## Streptomyces coelicolor SCO6084, DNA polymerase

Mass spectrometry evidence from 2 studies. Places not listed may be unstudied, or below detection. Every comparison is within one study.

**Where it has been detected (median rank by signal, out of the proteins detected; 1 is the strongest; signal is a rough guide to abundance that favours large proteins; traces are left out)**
cultured cells	no. 1200 of 1900 (2 studies, 1100 to 1400)

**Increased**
strain 2H1A vs wild type, in Streptomyces coelicolor colonies grown on SFM agar: 2.2x (n=3)
strain 2H1I vs wild type, in Streptomyces coelicolor colonies grown on SFM agar: 2.7x (n=3)
strain 8H1B vs wild type, in Streptomyces coelicolor colonies grown on SFM agar: 2x (n=3)
strain 9H1A vs wild type, in Streptomyces coelicolor colonies grown on SFM agar: 1.9x (n=3)
strain 9H1B vs wild type, in Streptomyces coelicolor colonies grown on SFM agar: 3x (n=3)